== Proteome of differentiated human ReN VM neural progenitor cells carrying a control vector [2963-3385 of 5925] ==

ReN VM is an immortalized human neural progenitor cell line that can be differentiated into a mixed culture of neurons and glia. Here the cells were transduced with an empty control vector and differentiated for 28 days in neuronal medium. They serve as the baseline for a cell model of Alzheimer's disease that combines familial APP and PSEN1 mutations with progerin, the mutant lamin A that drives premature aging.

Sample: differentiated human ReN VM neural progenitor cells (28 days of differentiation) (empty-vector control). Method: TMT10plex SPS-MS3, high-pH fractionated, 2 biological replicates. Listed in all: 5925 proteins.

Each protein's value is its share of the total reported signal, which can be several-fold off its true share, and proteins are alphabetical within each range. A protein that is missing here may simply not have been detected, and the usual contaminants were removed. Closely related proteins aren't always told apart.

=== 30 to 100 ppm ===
gene	protein_id	name
AACS	Q86V21	Acetoacetyl-CoA synthetase
AAMP	Q13685	Angio-associated migratory cell protein
AARS2	Q5JTZ9	Alanine--tRNA ligase, mitochondrial
ABCB8	Q9NUT2	Mitochondrial potassium channel ATP-binding subunit
ABHD12	Q8N2K0	Lysophosphatidylserine lipase ABHD12
ABI1	Q8IZP0	Abl interactor 1
ABI2	Q9NYB9	Abl interactor 2
ACADSB	P45954	Short/branched chain specific acyl-CoA dehydrogenase, mitochondrial
ACOT8	O14734	Acyl-coenzyme A thioesterase 8
ACSF2	Q96CM8	Medium-chain acyl-CoA ligase ACSF2, mitochondrial
ACSL6	Q9UKU0	Long-chain-fatty-acid--CoA ligase 6
ACSS2	Q9NR19	Acetyl-coenzyme A synthetase, cytoplasmic
ADAM10	O14672	Disintegrin and metalloproteinase domain-containing protein 10
ADAM17	P78536	Disintegrin and metalloproteinase domain-containing protein 17
ADI1	Q9BV57	Acireductone dioxygenase
AGO2	Q9UKV8	Protein argonaute-2
AGT	P01019	Angiotensinogen
AHCTF1	Q8WYP5	Protein ELYS
AKAP8	O43823	A-kinase anchor protein 8
AKT1S1	Q96B36	Proline-rich AKT1 substrate 1
ANKRD17	O75179	Ankyrin repeat domain-containing protein 17
ANO10	Q9NW15	Anoctamin-10
ANTXR1	Q9H6X2	Anthrax toxin receptor 1
ANTXR2	P58335	Anthrax toxin receptor 2
AP3S2	P59780	AP-3 complex subunit sigma-2
APLP2	Q06481	Amyloid beta precursor like protein 2
APOL2	Q9BQE5	Apolipoprotein L2
ARFIP2	P53365	Arfaptin-2
ARHGEF1	Q92888	Rho guanine nucleotide exchange factor 1
ARMC10	Q8N2F6	Armadillo repeat-containing protein 10
ARPIN	Q7Z6K5	Arpin
ASAP2	O43150	Arf-GAP with SH3 domain, ANK repeat and PH domain-containing protein 2
ASCC1	Q8N9N2	Activating signal cointegrator 1 complex subunit 1
ASCC3	Q8N3C0	Activating signal cointegrator 1 complex subunit 3
ATP6AP2	O75787	Renin receptor
B4GAT1	O43505	Beta-1,4-glucuronyltransferase 1
BAG6	P46379	Large proline-rich protein BAG6
BCCIP	Q9P287	BRCA2 and CDKN1A-interacting protein
BCR	P11274	Breakpoint cluster region protein
BORCS6	Q96GS4	BLOC-1-related complex subunit 6
BTF3L4	Q96K17	Transcription factor BTF3 homolog 4
C1orf50	Q9BV19	Uncharacterized protein C1orf50
CA12	O43570	Carbonic anhydrase 12
CACNA2D1	P54289	Voltage-dependent calcium channel subunit alpha-2/delta-1
CANT1	Q8WVQ1	Soluble calcium-activated nucleotidase 1
CARS2	Q9HA77	Probable cysteine--tRNA ligase, mitochondrial
CDC42EP1	Q00587	Cdc42 effector protein 1
CDK6	Q00534	Cyclin-dependent kinase 6
CEBPZ	Q03701	CCAAT/enhancer-binding protein zeta
CFAP36	Q96G28	Cilia- and flagella-associated protein 36
CGGBP1	Q9UFW8	CGG triplet repeat-binding protein 1
CHCHD2	Q9Y6H1	Coiled-coil-helix-coiled-coil-helix domain-containing protein 2
CHD7	Q9P2D1	Chromodomain-helicase-DNA-binding protein 7
CHL1	O00533	Neural cell adhesion molecule L1-like protein
CIAO2B	Q9Y3D0	Cytosolic iron-sulfur assembly component 2B
CIAPIN1	Q6FI81	Anamorsin
CLCN3	P51790	H(+)/Cl(-) exchange transporter 3
CLCN6	P51797	H(+)/Cl(-) exchange transporter 6
CLN5	O75503	Bis(monoacylglycero)phosphate synthase CLN5
CLUH	O75153	Clustered mitochondria protein homolog
COG1	Q8WTW3	Conserved oligomeric Golgi complex subunit 1
COG2	Q14746	Conserved oligomeric Golgi complex subunit 2
COG6	Q9Y2V7	Conserved oligomeric Golgi complex subunit 6
COG7	P83436	Conserved oligomeric Golgi complex subunit 7
COL2A1	P02458	Collagen alpha-1(II) chain
COMMD8	Q9NX08	COMM domain-containing protein 8
COMMD9	Q9P000	COMM domain-containing protein 9
COQ3	Q9NZJ6	Ubiquinone biosynthesis O-methyltransferase, mitochondrial
COQ8B	Q96D53	Atypical kinase COQ8B, mitochondrial
CPE	P16870	Carboxypeptidase E
CPSF4	O95639	Cleavage and polyadenylation specificity factor subunit 4
CPT1A	P50416	Carnitine O-palmitoyltransferase 1, liver isoform
CPT1C	Q8TCG5	Palmitoyl thioesterase CPT1C
CPVL	Q9H3G5	Probable serine carboxypeptidase CPVL
CRIP2	P52943	Cysteine-rich protein 2
CRYZL1	O95825	Quinone oxidoreductase-like protein 1
CSRP1	P21291	Cysteine and glycine-rich protein 1
CTH	P32929	Cystathionine gamma-lyase
CWF19L1	Q69YN2	CWF19-like protein 1
CYFIP2	Q96F07	Cytoplasmic FMR1-interacting protein 2
CYP20A1	Q6UW02	Cytochrome P450 20A1
DAZAP1	Q96EP5	DAZ-associated protein 1
DCAF7	P61962	DDB1- and CUL4-associated factor 7
DCTD	P32321	Deoxycytidylate deaminase
DDR1	Q08345	Epithelial discoidin domain-containing receptor 1
DDX19A	Q9NUU7	ATP-dependent RNA helicase DDX19A
DDX24	Q9GZR7	ATP-dependent RNA helicase DDX24
DENND4C	Q5VZ89	DENN domain-containing protein 4C
DHRS1	Q96LJ7	Dehydrogenase/reductase SDR family member 1
DHX40	Q8IX18	Probable ATP-dependent RNA helicase DHX40
DMAC2L	Q99766	ATP synthase subunit s, mitochondrial
DMAP1	Q9NPF5	DNA methyltransferase 1-associated protein 1
DNAJA3	Q96EY1	DnaJ homolog subfamily A member 3, mitochondrial
DNAJC9	Q8WXX5	DnaJ homolog subfamily C member 9
DNAL1	Q4LDG9	Dynein axonemal light chain 1
DNM3	Q9UQ16	Dynamin-3
DNPEP	Q9ULA0	Aspartyl aminopeptidase
DOHH	Q9BU89	Deoxyhypusine hydroxylase
DPH2	Q9BQC3	2-(3-amino-3-carboxypropyl)histidine synthase subunit 2
DPH5	Q9H2P9	Diphthine methyl ester synthase
DRAP1	Q14919	Dr1-associated corepressor
DUS3L	Q96G46	tRNA-dihydrouridine(47) synthase [NAD(P)(+)]-like
DVL2	O14641	Segment polarity protein dishevelled homolog DVL-2
EFL1	Q7Z2Z2	Elongation factor-like GTPase 1
EIF2B3	Q9NR50	Translation initiation factor eIF2B subunit gamma
ELMOD2	Q8IZ81	ELMO domain-containing protein 2
EMC3	Q9P0I2	ER membrane protein complex subunit 3
EP300	Q09472	Histone acetyltransferase p300
ERGIC3	Q9Y282	Endoplasmic reticulum-Golgi intermediate compartment protein 3
F3	P13726	Tissue factor
FAH	P16930	Fumarylacetoacetase
FAM114A1	Q8IWE2	Protein NOXP20
FAM169A	Q9Y6X4	Soluble lamin-associated protein of 75 kDa
FAM177A1	Q8N128	Protein FAM177A1
FAM210B	Q96KR6	Protein FAM210B, mitochondrial
FCHO2	Q0JRZ9	F-BAR domain only protein 2
FDX1	P10109	Adrenodoxin, mitochondrial
FKBP7	Q9Y680	Peptidyl-prolyl cis-trans isomerase FKBP7
FLII	Q13045	Protein flightless-1 homolog
FN3KRP	Q9HA64	Ketosamine-3-kinase
FNBP4	Q8N3X1	Formin-binding protein 4
FNDC3A	Q9Y2H6	Fibronectin type-III domain-containing protein 3A
FNTA	P49354	Protein farnesyltransferase/geranylgeranyltransferase type-1 subunit alpha
FNTB	P49356	Protein farnesyltransferase subunit beta
FOXO3	O43524	Forkhead box protein O3
FRMD4A	Q9P2Q2	FERM domain-containing protein 4A
FSD1L	Q9BXM9	FSD1-like protein
FXN	Q16595	Frataxin, mitochondrial
FXYD6	Q9H0Q3	FXYD domain-containing ion transport regulator 6
FYN	P06241	Tyrosine-protein kinase Fyn
FZD7	O75084	Frizzled-7
GAK	O14976	Cyclin-G-associated kinase
GALE	Q14376	UDP-glucose 4-epimerase
GALM	Q96C23	Galactose mutarotase
GAMT	Q14353	Guanidinoacetate N-methyltransferase
GAR1	Q9NY12	H/ACA ribonucleoprotein complex subunit 1
GCC2	Q8IWJ2	GRIP and coiled-coil domain-containing protein 2
GCLM	P48507	Glutamate--cysteine ligase regulatory subunit
GEMIN4	P57678	Gem-associated protein 4
GIGYF2	Q6Y7W6	GRB10-interacting GYF protein 2
GIPC1	O14908	PDZ domain-containing protein GIPC1
GOLGA5	Q8TBA6	Golgin subfamily A member 5
GOSR1	O95249	Golgi SNAP receptor complex member 1
GPSM1	Q86YR5	G-protein-signaling modulator 1
GRIA1	P42261	Glutamate receptor 1
GSDME	O60443	Gasdermin-E
GSTA4	O15217	Glutathione S-transferase A4
GUF1	Q8N442	Translation factor GUF1, mitochondrial
GUK1	Q16774	Guanylate kinase
HARS2	P49590	Histidine--tRNA ligase, mitochondrial
HDHD3	Q9BSH5	Haloacid dehalogenase-like hydrolase domain-containing protein 3
HERC4	Q5GLZ8	Probable E3 ubiquitin-protein ligase HERC4
HLA-C	P10321	HLA class I histocompatibility antigen, C alpha chain
HMGN1	P05114	Non-histone chromosomal protein HMG-14
HNRNPH3	P31942	Heterogeneous nuclear ribonucleoprotein H3
HS1BP3	Q53T59	HCLS1-binding protein 3
HSBP1	O75506	Heat shock factor-binding protein 1
HSCB	Q8IWL3	Iron-sulfur cluster co-chaperone protein HscB
HSD17B7	P56937	3-keto-steroid reductase/17-beta-hydroxysteroid dehydrogenase 7
HSD17B8	Q92506	(3R)-3-hydroxyacyl-CoA dehydrogenase
HTT	P42858	Huntingtin
IDH3G	P51553	Isocitrate dehydrogenase [NAD] subunit gamma, mitochondrial
IFIT2	P09913	Interferon-induced protein with tetratricopeptide repeats 2
IFIT3	O14879	Interferon-induced protein with tetratricopeptide repeats 3
IFT22	Q9H7X7	Intraflagellar transport protein 22 homolog
IFT27	Q9BW83	Intraflagellar transport protein 27 homolog
IKBKB	O14920	Inhibitor of nuclear factor kappa-B kinase subunit beta
IMPACT	Q9P2X3	Protein IMPACT
INF2	Q27J81	Inverted formin-2
INPP1	P49441	Inositol polyphosphate 1-phosphatase
INTS1	Q8N201	Integrator complex subunit 1
IP6K1	Q92551	Inositol hexakisphosphate kinase 1
JMJD6	Q6NYC1	Bifunctional arginine demethylase and lysyl-hydroxylase JMJD6
KGD4	P82909	Alpha-ketoglutarate dehydrogenase component 4
KIF3B	O15066	Kinesin-like protein KIF3B
KIF5A	Q12840	Kinesin heavy chain isoform 5A
KLC2	Q9H0B6	Kinesin light chain 2
LEMD3	Q9Y2U8	Inner nuclear membrane protein Man1
LGALSL	Q3ZCW2	Galectin-related protein
LHPP	Q9H008	Phospholysine phosphohistidine inorganic pyrophosphate phosphatase
LIG1	P18858	DNA ligase 1
LONP2	Q86WA8	Lon protease homolog 2, peroxisomal
LRRC8A	Q8IWT6	Volume-regulated anion channel subunit LRRC8A
LSAMP	Q13449	Limbic system-associated membrane protein
LSG1	Q9H089	Large subunit GTPase 1 homolog
LSM14A	Q8ND56	Protein LSM14 homolog A
LSM3	P62310	U6 snRNA-associated Sm-like protein LSm3
LY6H	O94772	Lymphocyte antigen 6H
LYAR	Q9NX58	Cell growth-regulating nucleolar protein
MAN2A1	Q16706	Alpha-mannosidase 2
MAPK14	Q16539	Mitogen-activated protein kinase 14
MCMBP	Q9BTE3	Mini-chromosome maintenance complex-binding protein
MCUR1	Q96AQ8	Mitochondrial calcium uniporter regulator 1
ME1	P48163	NADP-dependent malic enzyme
MED20	Q9H944	Mediator of RNA polymerase II transcription subunit 20
METAP1D	Q6UB28	Methionine aminopeptidase 1D, mitochondrial
METTL2B	Q6P1Q9	tRNA N(3)-cytidine methyltransferase METTL2B
MFF	Q9GZY8	Mitochondrial fission factor
MFSD10	Q14728	Major facilitator superfamily domain-containing protein 10
MIF4GD	A9UHW6	MIF4G domain-containing protein
MIS12	Q9H081	Protein MIS12 homolog
MOSPD2	Q8NHP6	Motile sperm domain-containing protein 2
MPRIP	Q6WCQ1	Myosin phosphatase Rho-interacting protein
MRPL18	Q9H0U6	Large ribosomal subunit protein uL18m
MRPL28	Q13084	Large ribosomal subunit protein bL28m
MRPL40	Q9NQ50	Large ribosomal subunit protein mL40
MRPL58	Q14197	Large ribosomal subunit protein mL62
MRPS18B	Q9Y676	Small ribosomal subunit protein mS40
MRPS24	Q96EL2	Small ribosomal subunit protein uS3m
MRPS7	Q9Y2R9	Small ribosomal subunit protein uS7m
MT-ND1	P03886	NADH-ubiquinone oxidoreductase chain 1
MTHFR	P42898	Methylenetetrahydrofolate reductase (NADPH)
MTX1	Q13505	Metaxin-1
MVB12A	Q96EY5	Multivesicular body subunit 12A
MXRA7	P84157	Matrix-remodeling-associated protein 7
MYO18A	Q92614	Unconventional myosin-XVIIIa
MYORG	Q6NSJ0	Myogenesis-regulating glycosidase
NAP1L5	Q96NT1	Nucleosome assembly protein 1-like 5
NCAPD2	Q15021	Condensin complex subunit 1
NCAPG	Q9BPX3	Condensin complex subunit 3
NCSTN	Q92542	Nicastrin
NDUFAF1	Q9Y375	Complex I intermediate-associated protein 30, mitochondrial
NDUFAF3	Q9BU61	NADH dehydrogenase [ubiquinone] 1 alpha subcomplex assembly factor 3
NDUFV3	P56181	NADH dehydrogenase [ubiquinone] flavoprotein 3, mitochondrial
NECTIN2	Q92692	Nectin-2
NEDD4L	Q96PU5	E3 ubiquitin-protein ligase NEDD4-like
NEK9	Q8TD19	Serine/threonine-protein kinase Nek9
NEMF	O60524	Ribosome quality control complex subunit NEMF
NIPSNAP3A	Q9UFN0	Protein NipSnap homolog 3A
NLGN3	Q9NZ94	Neuroligin-3
NPM3	O75607	Nucleoplasmin-3
NRP2	O60462	Neuropilin-2
NT5C3A	Q9H0P0	Cytosolic 5'-nucleotidase 3A
NT5DC3	Q86UY8	5'-nucleotidase domain-containing protein 3
NUDCD3	Q8IVD9	NudC domain-containing protein 3
NUDT4	Q9NZJ9	Diphosphoinositol polyphosphate phosphohydrolase 2
NUP50	Q9UKX7	Nuclear pore complex protein Nup50
NUP58	Q9BVL2	Nucleoporin p58/p45
NXF1	Q9UBU9	Nuclear RNA export factor 1
NXT2	Q9NPJ8	NTF2-related export protein 2
OS9	Q13438	Protein OS-9
OSBPL11	Q9BXB4	Oxysterol-binding protein-related protein 11
OSBPL6	Q9BZF3	Oxysterol-binding protein-related protein 6
OSBPL9	Q96SU4	Oxysterol-binding protein-related protein 9
OSGEP	Q9NPF4	tRNA N6-adenosine threonylcarbamoyltransferase
P3H4	Q92791	Endoplasmic reticulum protein SC65
P4HA2	O15460	Prolyl 4-hydroxylase subunit alpha-2
PACC1	Q9H813	Proton-activated chloride channel
PACSIN3	Q9UKS6	Protein kinase C and casein kinase substrate in neurons protein 3
PALLD	Q8WX93	Palladin
PANK4	Q9NVE7	4'-phosphopantetheine phosphatase
PAPOLA	P51003	Poly(A) polymerase alpha
PARN	O95453	Poly(A)-specific ribonuclease PARN
PARS2	Q7L3T8	Probable proline--tRNA ligase, mitochondrial
PBLD	P30039	Phenazine biosynthesis-like domain-containing protein
PCSK1N	Q9UHG2	ProSAAS
PDCL	Q13371	Phosducin-like protein
PDK2	Q15119	[Pyruvate dehydrogenase (acetyl-transferring)] kinase isozyme 2, mitochondrial
PELO	Q9BRX2	Protein pelota homolog
PEX5	P50542	Peroxisomal targeting signal 1 receptor
PHAX	Q9H814	Phosphorylated adapter RNA export protein
PHKG1	Q16816	Phosphorylase b kinase gamma catalytic chain, skeletal muscle/heart isoform
PHYH	O14832	Phytanoyl-CoA dioxygenase, peroxisomal
PI4K2A	Q9BTU6	Phosphatidylinositol 4-kinase type 2-alpha
PIGS	Q96S52	GPI-anchor transamidase component PIGS
PIGT	Q969N2	GPI-anchor transamidase component PIGT
PIN4	Q9Y237	Peptidyl-prolyl cis-trans isomerase NIMA-interacting 4
PLCB1	Q9NQ66	1-phosphatidylinositol 4,5-bisphosphate phosphodiesterase beta-1
PLEKHM2	Q8IWE5	Pleckstrin homology domain-containing family M member 2
PLSCR4	Q9NRQ2	Phospholipid scramblase 4
PMM2	O15305	Phosphomannomutase 2
PNPLA6	Q8IY17	Patatin-like phospholipase domain-containing protein 6
PODXL	O00592	Podocalyxin
PPAN	Q9NQ55	Suppressor of SWI4 1 homolog
PPOX	P50336	Protoporphyrinogen oxidase
PPP1R12A	O14974	Protein phosphatase 1 regulatory subunit 12A
PPP1R2	P41236	Protein phosphatase inhibitor 2
PPP1R21	Q6ZMI0	Protein phosphatase 1 regulatory subunit 21
PPP1R9B	Q96SB3	Neurabin-2
PRCC	Q92733	Proline-rich protein PRCC
PRPSAP1	Q14558	Phosphoribosyl pyrophosphate synthase-associated protein 1
PSMB9	P28065	Proteasome subunit beta type-9
PTPN1	P18031	Tyrosine-protein phosphatase non-receptor type 1
PTPRA	P18433	Receptor-type tyrosine-protein phosphatase alpha
PTPRF	P10586	Receptor-type tyrosine-protein phosphatase F
PTPRS	Q13332	Receptor-type tyrosine-protein phosphatase S
PUM1	Q14671	Pumilio homolog 1
PWP1	Q13610	Periodic tryptophan protein 1 homolog
PYROXD2	Q8N2H3	Pyridine nucleotide-disulfide oxidoreductase domain-containing protein 2
R3HDM1	Q15032	R3H domain-containing protein 1
RAB30	Q15771	Ras-related protein Rab-30
RABEP2	Q9H5N1	Rab GTPase-binding effector protein 2
RABGGTB	P53611	Geranylgeranyl transferase type-2 subunit beta
RAD21	O60216	Double-strand-break repair protein rad21 homolog
RAI14	Q9P0K7	Ankycorbin
RANBP6	O60518	Ran-binding protein 6
RAP1GAP	P47736	Rap1 GTPase-activating protein 1
RB1	P06400	Retinoblastoma-associated protein
RBBP5	Q15291	Retinoblastoma-binding protein 5
RDH13	Q8NBN7	Retinol dehydrogenase 13
RELCH	Q9P260	RAB11-binding protein RELCH
RFC4	P35249	Replication factor C subunit 4
RFX3	P48380	Transcription factor RFX3
RILPL1	Q5EBL4	RILP-like protein 1
RMND1	Q9NWS8	Required for meiotic nuclear division protein 1 homolog
RNASEH2A	O75792	Ribonuclease H2 subunit A
RNF2	Q99496	E3 ubiquitin-protein ligase RING2
RNF214	Q8ND24	RING finger protein 214
RPP38	P78345	Ribonuclease P protein subunit p38
RRAGC	Q9HB90	Ras-related GTP-binding protein C
RRAGD	Q9NQL2	Ras-related GTP-binding protein D
RRAS	P10301	Ras-related protein R-Ras
RRS1	Q15050	Ribosome biogenesis regulatory protein homolog
RTF1	Q92541	RNA polymerase-associated protein RTF1 homolog
S100B	P04271	Protein S100-B
SART1	O43290	U4/U6.U5 tri-snRNP-associated protein 1
SCN4B	Q8IWT1	Sodium channel regulatory subunit beta-4
SDF2	Q99470	Stromal cell-derived factor 2
SEC14L2	O76054	SEC14-like protein 2
SELENOH	Q8IZQ5	Selenoprotein H
SETMAR	Q53H47	Histone-lysine N-methyltransferase SETMAR
SF3A2	Q15428	Splicing factor 3A subunit 2
SF3B4	Q15427	Splicing factor 3B subunit 4
SF3B6	Q9Y3B4	Splicing factor 3B subunit 6
SHMT1	P34896	Serine hydroxymethyltransferase, cytosolic
SHTN1	A0MZ66	Shootin-1
SIRT2	Q8IXJ6	NAD-dependent protein deacetylase sirtuin-2
SLC25A10	Q9UBX3	Mitochondrial dicarboxylate carrier
SLC30A5	Q8TAD4	Proton-coupled zinc antiporter SLC30A5
SLC30A6	Q6NXT4	Zinc transporter 6
SLC38A3	Q99624	Sodium-coupled neutral amino acid transporter 3
SLC39A10	Q9ULF5	Zinc transporter ZIP10
SLC7A1	P30825	High affinity cationic amino acid transporter 1
SLIRP	Q9GZT3	SRA stem-loop-interacting RNA-binding protein, mitochondrial
SMAD1	Q15797	Mothers against decapentaplegic homolog 1
SNAP23	O00161	Synaptosomal-associated protein 23
SNRNP40	Q96DI7	U5 small nuclear ribonucleoprotein 40 kDa protein
SNRPD1	P62314	Small nuclear ribonucleoprotein Sm D1
SNRPF	P62306	Small nuclear ribonucleoprotein F
SNTB2	Q13425	Beta-2-syntrophin
SNX4	O95219	Sorting nexin-4
SORCS2	Q96PQ0	VPS10 domain-containing receptor SorCS2
SOS1	Q07889	Son of sevenless homolog 1
SPAG7	O75391	Sperm-associated antigen 7
SRA1	Q9HD15	Steroid receptor RNA activator 1
STAM2	O75886	Signal transducing adapter molecule 2
STAU2	Q9NUL3	Double-stranded RNA-binding protein Staufen homolog 2
STIM2	Q9P246	Stromal interaction molecule 2
STK38L	Q9Y2H1	Serine/threonine-protein kinase 38-like
STX16	O14662	Syntaxin-16
STX8	Q9UNK0	Syntaxin-8
SUPT6H	Q7KZ85	Transcription elongation factor SPT6
SUPV3L1	Q8IYB8	ATP-dependent RNA helicase SUPV3L1, mitochondrial
SVIL	O95425	Supervillin
SYNJ1	O43426	Synaptojanin-1
TAF12	Q16514	Transcription initiation factor TFIID subunit 12
TAF6L	Q9Y6J9	TAF6-like RNA polymerase II p300/CBP-associated factor-associated factor 65 kDa subunit 6L
TAOK1	Q7L7X3	Serine/threonine-protein kinase TAO1
TAP1	Q03518	Antigen peptide transporter 1
TBC1D13	Q9NVG8	TBC1 domain family member 13
TBC1D23	Q9NUY8	TBC1 domain family member 23
TBCC	Q15814	Tubulin-specific chaperone C
TBK1	Q9UHD2	Serine/threonine-protein kinase TBK1
TCERG1	O14776	Transcription elongation regulator 1
TEX264	Q9Y6I9	Testis-expressed protein 264
TFCP2	Q12800	Alpha-globin transcription factor CP2
THUMPD3	Q9BV44	tRNA (guanine(6)-N(2))-methyltransferase THUMP3
TIMM8B	Q9Y5J9	Mitochondrial import inner membrane translocase subunit Tim8 B
TIMMDC1	Q9NPL8	Complex I assembly factor TIMMDC1, mitochondrial
TMEM214	Q6NUQ4	Transmembrane protein 214
TMEM51	Q9NW97	Transmembrane protein 51
TMEM9	Q9P0T7	Proton-transporting V-type ATPase complex assembly regulator TMEM9
TMEM94	Q12767	Transmembrane protein 94
TMTC3	Q6ZXV5	Protein O-mannosyl-transferase TMTC3
TMUB1	Q9BVT8	Transmembrane and ubiquitin-like domain-containing protein 1
TNR	Q92752	Tenascin-R
TNS3	Q68CZ2	Tensin-3
TOP1	P11387	DNA topoisomerase 1
TOR1A	O14656	Torsin-1A
TPST1	O60507	Protein-tyrosine sulfotransferase 1
TRAF6	Q9Y4K3	TNF receptor-associated factor 6
TRAPPC11	Q7Z392	Trafficking protein particle complex subunit 11
TRIM22	Q8IYM9	E3 ubiquitin-protein ligase TRIM22
TRIM24	O15164	Transcription intermediary factor 1-alpha
TRIP10	Q15642	Cdc42-interacting protein 4
TRMT1	Q9NXH9	tRNA (guanine(26)-N(2))-dimethyltransferase
TRMT11	Q7Z4G4	tRNA (guanine(10)-N(2))-methyltransferase TRMT11
TSC1	Q92574	Hamartin
TSC22D1	Q15714	TSC22 domain family protein 1
TSPAN11	A1L157	Tetraspanin-11
TSR1	Q2NL82	Pre-rRNA-processing protein TSR1 homolog
TTC1	Q99614	Tetratricopeptide repeat protein 1
TTC28	Q96AY4	Tetratricopeptide repeat protein 28
TTC4	O95801	Tetratricopeptide repeat protein 4
TUBGCP3	Q96CW5	Gamma-tubulin complex component 3
TWSG1	Q9GZX9	Twisted gastrulation protein homolog 1
UAP1	Q16222	UDP-N-acetylhexosamine pyrophosphorylase
UBE2H	P62256	Ubiquitin-conjugating enzyme E2 H
UBL4A	P11441	Ubiquitin-like protein 4A
UBXN1	Q04323	UBX domain-containing protein 1
UNC119B	A6NIH7	Protein unc-119 homolog B
VANGL2	Q9ULK5	Vang-like protein 2
VCPIP1	Q96JH7	Deubiquitinating protein VCPIP1
VMA12	Q8N511	Vacuolar ATPase assembly protein VMA12
VPS28	Q9UK41	Vacuolar protein sorting-associated protein 28 homolog
VPS50	Q96JG6	Syndetin
VPS52	Q8N1B4	Vacuolar protein sorting-associated protein 52 homolog
VTI1A	Q96AJ9	Vesicle transport through interaction with t-SNAREs homolog 1A
VTI1B	Q9UEU0	Vesicle transport through interaction with t-SNAREs homolog 1B
WASHC3	Q9Y3C0	WASH complex subunit 3
WBP11	Q9Y2W2	WW domain-binding protein 11
WDR12	Q9GZL7	Ribosome biogenesis protein WDR12
WDR19	Q8NEZ3	WD repeat-containing protein 19
WDR41	Q9HAD4	WD repeat-containing protein 41
WDR48	Q8TAF3	WD repeat-containing protein 48
WRNIP1	Q96S55	ATPase WRNIP1
XPO4	Q9C0E2	Exportin-4
YJU2	Q9BW85	Splicing factor YJU2
ZC3HAV1	Q7Z2W4	Zinc finger CCCH-type antiviral protein 1
ZC3HC1	Q86WB0	Zinc finger C3HC-type protein 1
ZFYVE1	Q9HBF4	Zinc finger FYVE domain-containing protein 1
ZFYVE27	Q5T4F4	Protrudin
ZYG11B	Q9C0D3	Protein zyg-11 homolog B